# Sla2, Src-like-adapter 2 in Mus musculus

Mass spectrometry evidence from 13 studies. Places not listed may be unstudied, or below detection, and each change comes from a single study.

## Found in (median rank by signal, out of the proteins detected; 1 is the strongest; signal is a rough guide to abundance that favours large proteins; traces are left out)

γδT17 cells [#2500 of 6100 (1 study)]
Ba/F3 cells [#2900 of 5700 (1 study)]
CD8+ T cells [#3200 of 6700 (4 studies, 2800 to 4400)]
T-cell blasts [#2600 of 4100 (1 study)]
cytotoxic T cells [#4200 of 6700 (2 studies, 4000 to 4400)]
T cells [#4800 of 7400 (1 study)]

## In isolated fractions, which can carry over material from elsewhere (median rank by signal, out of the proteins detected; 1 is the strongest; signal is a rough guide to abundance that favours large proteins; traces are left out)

T-cell blasts, exosomes [#900 of 3500 (1 study)]

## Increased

FOXK1 overexpression vs empty vector, both activated with CD3/CD28 for 48 h — primary CD4+ T cells from mice transduced with a Foxk1 vector vs primary CD4+ T cells from mice transduced with an empty vector — 2.1-fold (n=4)

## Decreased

Compound 27 Elovl1 inhibitor (5 days) vs vehicle — cytoplasmic fraction of bone marrow cells from INR leukemic mice co-cultured with bone marrow endothelial cells — 2-fold (n=3)
Compound 27 Elovl1 inhibitor (7 days) vs vehicle — membrane fraction of bone marrow cells from INR leukemic mice co-cultured with bone marrow endothelial cells — 9-fold (n=3)
CD3/CD28 activation for 48 h vs non-stimulated, empty vector — primary CD4+ T cells from mice transduced with an empty vector — 2.1-fold (n=4)
4.5 h anti-CD3 restimulation vs IL-2 only, wild type — in vitro activated cytotoxic T lymphocytes from mouse, maintained in IL-2 — 2.7-fold (n=4)
4.5 h anti-CD3 restimulation vs IL-2 only, Usp30 knockout — in vitro activated cytotoxic T lymphocytes from mouse, maintained in IL-2 — 2-fold (n=4)
anti-CD3 restimulation (4.5 h) vs IL-2 maintained unstimulated, both untreated — mouse cytotoxic T lymphocytes (CD8+ effector T cells) expanded in culture — 3.8-fold (n=4)
Slc6a6 (TauT) knockout vs wild type — Lin-negative leukemia stem cells sorted from spleens of leukemic mice — 7.6-fold (n=5)

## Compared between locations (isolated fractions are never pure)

TIS vs parental cell lysate — Mus musculus T-cell blasts — 4.9-fold higher (n=3)
exosomes vs parental cell lysate — Mus musculus T-cell blasts — 12-fold higher (n=3)
TIS vs parental cell lysate — Mus musculus T-cell blasts — 8.9-fold higher (n=3)
exosomes vs parental cell lysate — Mus musculus T-cell blasts — 15-fold higher (n=3)